## Protein composition of ventricular cerebrospinal fluid from children with congenital hydrocephalus (1 to 145 of 871)

Cerebrospinal fluid was collected as waste from external ventricular drains in children with congenital hydrocephalus who had no brain tumor. These children needed drainage for excess CSF, so their fluid is pathological but not tumor-related, and it served as the comparison group in a brain tumor biomarker study. Most CSF protein comes from plasma across the blood–CSF barrier, with a smaller share made by the choroid plexus and brain.

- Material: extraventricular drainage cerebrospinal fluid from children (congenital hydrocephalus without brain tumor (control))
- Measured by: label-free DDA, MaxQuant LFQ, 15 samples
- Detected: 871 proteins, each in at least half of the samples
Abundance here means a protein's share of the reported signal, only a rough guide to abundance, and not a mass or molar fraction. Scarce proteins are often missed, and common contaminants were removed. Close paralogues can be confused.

{"gene": "ALB", "accession": "P02768", "name": "Albumin", "share (ppm)": 330000, "seen in": "15/15"}
{"gene": "TF", "accession": "P02787", "name": "Serotransferrin", "share (ppm)": 67000, "seen in": "15/15"}
{"gene": "TTR", "accession": "P02766", "name": "Transthyretin", "share (ppm)": 48000, "seen in": "15/15"}
{"gene": "SERPINA1", "accession": "P01009", "name": "Alpha-1-antitrypsin", "share (ppm)": 46000, "seen in": "15/15"}
{"gene": "C3", "accession": "P01024", "name": "Complement C3", "share (ppm)": 37000, "seen in": "15/15"}
{"gene": "APOA1", "accession": "P02647", "name": "Apolipoprotein A-I", "share (ppm)": 32000, "seen in": "15/15"}
{"gene": "A2M", "accession": "P01023", "name": "Alpha-2-macroglobulin", "share (ppm)": 25000, "seen in": "15/15"}
{"gene": "PTGDS", "accession": "P41222", "name": "Prostaglandin-H2 D-isomerase", "share (ppm)": 23000, "seen in": "15/15"}
{"gene": "C4B", "accession": "P0C0L5", "name": "Complement C4-B", "share (ppm)": 22000, "seen in": "15/15"}
{"gene": "IGHG1", "accession": "P01857", "name": "Immunoglobulin heavy constant gamma 1", "share (ppm)": 21000, "seen in": "15/15"}
{"gene": "CLU", "accession": "P10909", "name": "Clusterin", "share (ppm)": 21000, "seen in": "15/15"}
{"gene": "APOE", "accession": "P02649", "name": "Apolipoprotein E", "share (ppm)": 18000, "seen in": "15/15"}
{"gene": "CST3", "accession": "P01034", "name": "Cystatin-C", "share (ppm)": 18000, "seen in": "15/15"}
{"gene": "SERPINA3", "accession": "P01011", "name": "Alpha-1-antichymotrypsin", "share (ppm)": 16000, "seen in": "15/15"}
{"gene": "HBB", "accession": "P68871", "name": "Hemoglobin subunit beta", "share (ppm)": 12000, "seen in": "15/15"}
{"gene": "ORM1", "accession": "P02763", "name": "Alpha-1-acid glycoprotein 1", "share (ppm)": 11000, "seen in": "15/15"}
{"gene": "HPX", "accession": "P02790", "name": "Hemopexin", "share (ppm)": 11000, "seen in": "15/15"}
{"gene": "SERPINF1", "accession": "P36955", "name": "Pigment epithelium-derived factor", "share (ppm)": 10000, "seen in": "15/15"}
{"gene": "CP", "accession": "P00450", "name": "Ceruloplasmin", "share (ppm)": 8600, "seen in": "15/15"}
{"gene": "IGKC", "accession": "P01834", "name": "Immunoglobulin kappa constant", "share (ppm)": 7900, "seen in": "15/15"}
{"gene": "HP", "accession": "P00738", "name": "Haptoglobin", "share (ppm)": 7600, "seen in": "15/15"}
{"gene": "ORM2", "accession": "P19652", "name": "Alpha-1-acid glycoprotein 2", "share (ppm)": 7000, "seen in": "15/15"}
{"gene": "AGT", "accession": "P01019", "name": "Angiotensinogen", "share (ppm)": 6700, "seen in": "15/15"}
{"gene": "HBA1", "accession": "P69905", "name": "Hemoglobin subunit alpha", "share (ppm)": 6300, "seen in": "15/15"}
{"gene": "FN1", "accession": "P02751", "name": "Fibronectin", "share (ppm)": 5600, "seen in": "15/15"}
{"gene": "GC", "accession": "D6RF35", "name": "Vitamin D-binding protein", "share (ppm)": 5400, "seen in": "15/15"}
{"gene": "SERPINC1", "accession": "P01008", "name": "Antithrombin-III", "share (ppm)": 5100, "seen in": "15/15"}
{"gene": "GSN", "accession": "P06396", "name": "Gelsolin", "share (ppm)": 4500, "seen in": "15/15"}
{"gene": "FGG", "accession": "P02679", "name": "Fibrinogen gamma chain", "share (ppm)": 4200, "seen in": "15/15"}
{"gene": "ENPP2", "accession": "Q13822", "name": "Autotaxin", "share (ppm)": 4000, "seen in": "15/15"}
{"gene": "IGLC2/IGLC3", "accession": "P0DOY2", "name": "Immunoglobulin lambda constant 2", "share (ppm)": 4000, "seen in": "15/15"}
{"gene": "FGB", "accession": "P02675", "name": "Fibrinogen beta chain", "share (ppm)": 3900, "seen in": "15/15"}
{"gene": "SERPING1", "accession": "P05155", "name": "Plasma protease C1 inhibitor", "share (ppm)": 3800, "seen in": "15/15"}
{"gene": "FGA", "accession": "P02671", "name": "Fibrinogen alpha chain", "share (ppm)": 3600, "seen in": "15/15"}
{"gene": "CFB", "accession": "P00751", "name": "Complement factor B", "share (ppm)": 3300, "seen in": "15/15"}
{"gene": "APLP1", "accession": "P51693", "name": "Amyloid beta precursor like protein 1", "share (ppm)": 3200, "seen in": "15/15"}
{"gene": "SPP1", "accession": "P10451", "name": "Osteopontin", "share (ppm)": 3200, "seen in": "15/15"}
{"gene": "A1BG", "accession": "P04217", "name": "Alpha-1B-glycoprotein", "share (ppm)": 3100, "seen in": "15/15"}
{"gene": "B2M", "accession": "P61769", "name": "Beta-2-microglobulin", "share (ppm)": 2800, "seen in": "15/15"}
{"gene": "APOA2", "accession": "P02652", "name": "Apolipoprotein A-II", "share (ppm)": 2600, "seen in": "15/15"}
{"gene": "CHGA", "accession": "P10645", "name": "Chromogranin-A", "share (ppm)": 2600, "seen in": "15/15"}
{"gene": "APOA4", "accession": "P06727", "name": "Apolipoprotein A-IV", "share (ppm)": 2200, "seen in": "15/15"}
{"gene": "IGFBP7", "accession": "Q16270", "name": "Insulin-like growth factor-binding protein 7", "share (ppm)": 2200, "seen in": "15/15"}
{"gene": "CHGB", "accession": "P05060", "name": "Secretogranin-1", "share (ppm)": 2200, "seen in": "15/15"}
{"gene": "CHL1", "accession": "O00533", "name": "Neural cell adhesion molecule L1-like protein", "share (ppm)": 2200, "seen in": "15/15"}
{"gene": "VTN", "accession": "P04004", "name": "Vitronectin", "share (ppm)": 1900, "seen in": "15/15"}
{"gene": "IGHG2", "accession": "P01859", "name": "Immunoglobulin heavy constant gamma 2", "share (ppm)": 1800, "seen in": "15/15"}
{"gene": "CHI3L1", "accession": "P36222", "name": "Chitinase-3-like protein 1", "share (ppm)": 1800, "seen in": "15/15"}
{"gene": "AHSG", "accession": "P02765", "name": "Alpha-2-HS-glycoprotein", "share (ppm)": 1800, "seen in": "15/15"}
{"gene": "FCGBP", "accession": "Q9Y6R7", "name": "IgGFc-binding protein", "share (ppm)": 1700, "seen in": "15/15"}
{"gene": "KNG1", "accession": "P01042", "name": "Kininogen-1", "share (ppm)": 1700, "seen in": "15/15"}
{"gene": "IGHA1", "accession": "P01876", "name": "Immunoglobulin heavy constant alpha 1", "share (ppm)": 1600, "seen in": "15/15"}
{"gene": "PLTP", "accession": "P55058", "name": "Phospholipid transfer protein", "share (ppm)": 1600, "seen in": "15/15"}
{"gene": "ITIH4", "accession": "Q14624", "name": "Inter-alpha-trypsin inhibitor heavy chain H4", "share (ppm)": 1500, "seen in": "15/15"}
{"gene": "DKK3", "accession": "Q9UBP4", "name": "Dickkopf-related protein 3", "share (ppm)": 1500, "seen in": "15/15"}
{"gene": "AZGP1", "accession": "P25311", "name": "Zinc-alpha-2-glycoprotein", "share (ppm)": 1500, "seen in": "15/15"}
{"gene": "B4GAT1", "accession": "O43505", "name": "Beta-1,4-glucuronyltransferase 1", "share (ppm)": 1500, "seen in": "15/15"}
{"gene": "SCG3", "accession": "Q8WXD2", "name": "Secretogranin-3", "share (ppm)": 1500, "seen in": "15/15"}
{"gene": "FBLN1", "accession": "P23142", "name": "Fibulin-1", "share (ppm)": 1500, "seen in": "15/15"}
{"gene": "CD14", "accession": "P08571", "name": "Monocyte differentiation antigen CD14", "share (ppm)": 1400, "seen in": "15/15"}
{"gene": "VGF", "accession": "O15240", "name": "Neurosecretory protein VGF", "share (ppm)": 1400, "seen in": "15/15"}
{"gene": "NRCAM", "accession": "Q92823", "name": "Neuronal cell adhesion molecule", "share (ppm)": 1400, "seen in": "15/15"}
{"gene": "CLSTN1", "accession": "O94985", "name": "Calsyntenin-1", "share (ppm)": 1400, "seen in": "15/15"}
{"gene": "SERPINF2", "accession": "P08697", "name": "Alpha-2-antiplasmin", "share (ppm)": 1300, "seen in": "15/15"}
{"gene": "PCSK1N", "accession": "Q9UHG2", "name": "ProSAAS", "share (ppm)": 1300, "seen in": "15/15"}
{"gene": "SPARCL1", "accession": "Q14515", "name": "SPARC-like protein 1", "share (ppm)": 1200, "seen in": "15/15"}
{"gene": "APOD", "accession": "P05090", "name": "Apolipoprotein D", "share (ppm)": 1200, "seen in": "15/15"}
{"gene": "LGALS3BP", "accession": "Q08380", "name": "Galectin-3-binding protein", "share (ppm)": 1200, "seen in": "15/15"}
{"gene": "ACTG1", "accession": "P63261", "name": "Actin, cytoplasmic 2", "share (ppm)": 1200, "seen in": "15/15"}
{"gene": "CNTN1", "accession": "Q12860", "name": "Contactin-1", "share (ppm)": 1100, "seen in": "15/15"}
{"gene": "ITIH2", "accession": "P19823", "name": "Inter-alpha-trypsin inhibitor heavy chain H2", "share (ppm)": 1100, "seen in": "15/15"}
{"gene": "FAM3C", "accession": "Q92520", "name": "Protein FAM3C", "share (ppm)": 1100, "seen in": "15/15"}
{"gene": "CFH", "accession": "P08603", "name": "Complement factor H", "share (ppm)": 1100, "seen in": "15/15"}
{"gene": "SERPIND1", "accession": "P05546", "name": "Heparin cofactor 2", "share (ppm)": 1000, "seen in": "15/15"}
{"gene": "IGHM", "accession": "P01871", "name": "Immunoglobulin heavy constant mu", "share (ppm)": 980, "seen in": "15/15"}
{"gene": "LRG1", "accession": "P02750", "name": "Leucine-rich alpha-2-glycoprotein", "share (ppm)": 980, "seen in": "15/15"}
{"gene": "NELL2", "accession": "Q99435", "name": "Protein kinase C-binding protein NELL2", "share (ppm)": 920, "seen in": "15/15"}
{"gene": "CDH2", "accession": "P19022", "name": "Cadherin-2", "share (ppm)": 890, "seen in": "15/15"}
{"gene": "APP", "accession": "P05067", "name": "Amyloid-beta precursor protein", "share (ppm)": 870, "seen in": "15/15"}
{"gene": "SCG2", "accession": "P13521", "name": "Secretogranin-2", "share (ppm)": 860, "seen in": "15/15"}
{"gene": "CLEC3B", "accession": "P05452", "name": "Tetranectin", "share (ppm)": 820, "seen in": "15/15"}
{"gene": "CTSD", "accession": "P07339", "name": "Cathepsin D", "share (ppm)": 800, "seen in": "15/15"}
{"gene": "HRG", "accession": "P04196", "name": "Histidine-rich glycoprotein", "share (ppm)": 800, "seen in": "15/15"}
{"gene": "ITIH1", "accession": "P19827", "name": "Inter-alpha-trypsin inhibitor heavy chain H1", "share (ppm)": 800, "seen in": "15/15"}
{"gene": "GM2A", "accession": "P17900", "name": "Ganglioside GM2 activator", "share (ppm)": 730, "seen in": "15/15"}
{"gene": "COL6A1", "accession": "P12109", "name": "Collagen alpha-1(VI) chain", "share (ppm)": 700, "seen in": "15/15"}
{"gene": "C7", "accession": "P10643", "name": "Complement component C7", "share (ppm)": 680, "seen in": "15/15"}
{"gene": "C1R", "accession": "P00736", "name": "Complement C1r subcomponent", "share (ppm)": 670, "seen in": "15/15"}
{"gene": "C9", "accession": "P02748", "name": "Complement component C9", "share (ppm)": 670, "seen in": "15/15"}
{"gene": "CDH13", "accession": "P55290", "name": "Cadherin-13", "share (ppm)": 670, "seen in": "15/15"}
{"gene": "F5", "accession": "P12259", "name": "Coagulation factor V", "share (ppm)": 660, "seen in": "15/15"}
{"gene": "C1S", "accession": "A0A087X232", "name": "", "share (ppm)": 630, "seen in": "15/15"}
{"gene": "OGN", "accession": "P20774", "name": "Mimecan", "share (ppm)": 610, "seen in": "15/15"}
{"gene": "C5", "accession": "P01031", "name": "Complement C5", "share (ppm)": 610, "seen in": "15/15"}
{"gene": "AFM", "accession": "P43652", "name": "Afamin", "share (ppm)": 600, "seen in": "15/15"}
{"gene": "KLK6", "accession": "Q92876", "name": "Kallikrein-6", "share (ppm)": 600, "seen in": "14/15"}
{"gene": "PLG", "accession": "P00747", "name": "Plasminogen", "share (ppm)": 600, "seen in": "15/15"}
{"gene": "NCAM1", "accession": "P13591", "name": "Neural cell adhesion molecule 1", "share (ppm)": 580, "seen in": "15/15"}
{"gene": "CNDP1", "accession": "Q96KN2", "name": "Beta-Ala-His dipeptidase", "share (ppm)": 570, "seen in": "15/15"}
{"gene": "APOH", "accession": "P02749", "name": "Beta-2-glycoprotein 1", "share (ppm)": 570, "seen in": "15/15"}
{"gene": "IGHG3", "accession": "P01860", "name": "Immunoglobulin heavy constant gamma 3", "share (ppm)": 560, "seen in": "15/15"}
{"gene": "MYH11", "accession": "P35749", "name": "Myosin-11", "share (ppm)": 560, "seen in": "14/15"}
{"gene": "LUM", "accession": "P51884", "name": "Lumican", "share (ppm)": 560, "seen in": "15/15"}
{"gene": "NCAN", "accession": "O14594", "name": "Neurocan core protein", "share (ppm)": 560, "seen in": "15/15"}
{"gene": "HBG2", "accession": "P69892", "name": "Hemoglobin subunit gamma-2", "share (ppm)": 560, "seen in": "14/15"}
{"gene": "TGFBI", "accession": "Q15582", "name": "Transforming growth factor-beta-induced protein ig-h3", "share (ppm)": 560, "seen in": "15/15"}
{"gene": "UCHL3", "accession": "P15374", "name": "Ubiquitin carboxyl-terminal hydrolase isozyme L3", "share (ppm)": 550, "seen in": "14/15"}
{"gene": "IGLL5/IGLC1", "accession": "B9A064", "name": "Immunoglobulin lambda-like polypeptide 5", "share (ppm)": 550, "seen in": "15/15"}
{"gene": "HSP90B1", "accession": "P14625", "name": "Endoplasmin", "share (ppm)": 550, "seen in": "15/15"}
{"gene": "SOD1", "accession": "P00441", "name": "Superoxide dismutase [Cu-Zn]", "share (ppm)": 540, "seen in": "15/15"}
{"gene": "SPARC", "accession": "P09486", "name": "SPARC", "share (ppm)": 540, "seen in": "15/15"}
{"gene": "CRTAC1", "accession": "Q9NQ79", "name": "Cartilage acidic protein 1", "share (ppm)": 530, "seen in": "15/15"}
{"gene": "CFI", "accession": "P05156", "name": "Complement factor I", "share (ppm)": 530, "seen in": "15/15"}
{"gene": "PTPRZ1", "accession": "P23471", "name": "Receptor-type tyrosine-protein phosphatase zeta", "share (ppm)": 530, "seen in": "15/15"}
{"gene": "SOD3", "accession": "P08294", "name": "Extracellular superoxide dismutase [Cu-Zn]", "share (ppm)": 520, "seen in": "15/15"}
{"gene": "C1QC", "accession": "P02747", "name": "Complement C1q subcomponent subunit C", "share (ppm)": 510, "seen in": "15/15"}
{"gene": "UBC", "accession": "B4DV12", "name": "Ubiquitin-60S ribosomal protein L40", "share (ppm)": 490, "seen in": "15/15"}
{"gene": "NPTXR", "accession": "O95502", "name": "Neuronal pentraxin receptor", "share (ppm)": 480, "seen in": "15/15"}
{"gene": "IGKV2D-29", "accession": "A0A075B6S2", "name": "Immunoglobulin kappa variable 2D-29", "share (ppm)": 470, "seen in": "15/15"}
{"gene": "BCAN", "accession": "Q96GW7", "name": "Brevican core protein", "share (ppm)": 470, "seen in": "15/15"}
{"gene": "IGKV3-20", "accession": "P01619", "name": "Immunoglobulin kappa variable 3-20", "share (ppm)": 460, "seen in": "15/15"}
{"gene": "EFEMP1", "accession": "Q12805", "name": "EGF-containing fibulin-like extracellular matrix protein 1", "share (ppm)": 450, "seen in": "15/15"}
{"gene": "DAG1", "accession": "Q14118", "name": "Dystroglycan 1", "share (ppm)": 440, "seen in": "15/15"}
{"gene": "CPE", "accession": "P16870", "name": "Carboxypeptidase E", "share (ppm)": 440, "seen in": "15/15"}
{"gene": "PEBP1", "accession": "P30086", "name": "Phosphatidylethanolamine-binding protein 1", "share (ppm)": 440, "seen in": "15/15"}
{"gene": "F2", "accession": "P00734", "name": "Prothrombin", "share (ppm)": 430, "seen in": "15/15"}
{"gene": "LSAMP", "accession": "Q13449", "name": "Limbic system-associated membrane protein", "share (ppm)": 420, "seen in": "15/15"}
{"gene": "IGKV3-15", "accession": "P01624", "name": "Immunoglobulin kappa variable 3-15", "share (ppm)": 390, "seen in": "15/15"}
{"gene": "C4A", "accession": "P0C0L4", "name": "Complement C4-A", "share (ppm)": 390, "seen in": "15/15"}
{"gene": "PRNP", "accession": "P04156", "name": "Major prion protein", "share (ppm)": 380, "seen in": "15/15"}
{"gene": "AMBP", "accession": "P02760", "name": "Protein AMBP", "share (ppm)": 360, "seen in": "15/15"}
{"gene": "C1QB", "accession": "P02746", "name": "Complement C1q subcomponent subunit B", "share (ppm)": 340, "seen in": "15/15"}
{"gene": "RBP4", "accession": "P02753", "name": "Retinol-binding protein 4", "share (ppm)": 330, "seen in": "15/15"}
{"gene": "PKM", "accession": "P14618", "name": "Pyruvate kinase PKM", "share (ppm)": 330, "seen in": "15/15"}
{"gene": "NEO1", "accession": "Q92859", "name": "Neogenin", "share (ppm)": 320, "seen in": "15/15"}
{"gene": "LTF", "accession": "P02788", "name": "Lactotransferrin", "share (ppm)": 320, "seen in": "15/15"}
{"gene": "CACNA2D1", "accession": "P54289", "name": "Voltage-dependent calcium channel subunit alpha-2/delta-1", "share (ppm)": 320, "seen in": "15/15"}
{"gene": "CNTN2", "accession": "Q02246", "name": "Contactin-2", "share (ppm)": 300, "seen in": "15/15"}
{"gene": "PENK", "accession": "P01210", "name": "Proenkephalin-A", "share (ppm)": 290, "seen in": "15/15"}
{"gene": "SERPINA6", "accession": "P08185", "name": "Corticosteroid-binding globulin", "share (ppm)": 290, "seen in": "15/15"}
{"gene": "NRXN1", "accession": "Q9ULB1", "name": "Neurexin-1", "share (ppm)": 280, "seen in": "15/15"}
{"gene": "IGFBP2", "accession": "P18065", "name": "Insulin-like growth factor-binding protein 2", "share (ppm)": 280, "seen in": "15/15"}
{"gene": "PGLYRP2", "accession": "Q96PD5", "name": "N-acetylmuramoyl-L-alanine amidase", "share (ppm)": 270, "seen in": "15/15"}
{"gene": "SERPINA7", "accession": "P05543", "name": "Thyroxine-binding globulin", "share (ppm)": 260, "seen in": "15/15"}
{"gene": "IGKV3D-11/IGKV3-11", "accession": "A0A0A0MRZ8", "name": "Immunoglobulin kappa variable 3D-11", "share (ppm)": 250, "seen in": "15/15"}

Plasma-derived proteins dominate the top of the list, led by albumin, transferrin, alpha-1-antitrypsin and complement C3. Transthyretin, prostaglandin-H2 D-isomerase and cystatin-C, which are characteristic of CSF, also rank near the top. Hemoglobin chains are prominent, which points to some blood in the drained fluid. Values are each protein's share of the total measured intensity, not absolute concentrations.